== Probable acetyl-CoA acyltransferase FadA2 (3-ketoacyl-CoA thiolase) (Beta-ketothiolase) (fadA2) in Mycobacterium tuberculosis ==

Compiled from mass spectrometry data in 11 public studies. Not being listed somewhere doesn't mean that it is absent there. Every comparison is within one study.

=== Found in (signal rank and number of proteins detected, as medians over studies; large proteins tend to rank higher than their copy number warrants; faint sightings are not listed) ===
- cultured cells	rank 55 of 2100 (10 studies, middle half 44 to 84)

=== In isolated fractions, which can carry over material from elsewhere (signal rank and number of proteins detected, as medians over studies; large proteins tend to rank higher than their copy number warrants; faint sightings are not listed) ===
- cultured cells, culture medium	rank 110 of 780 (1 study)

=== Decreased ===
- acid stress pH 4.5 vs pH 6.5 [culture filtrate of Mycobacterium tuberculosis clinical isolate S169 cultures]: 5.3x (n=3)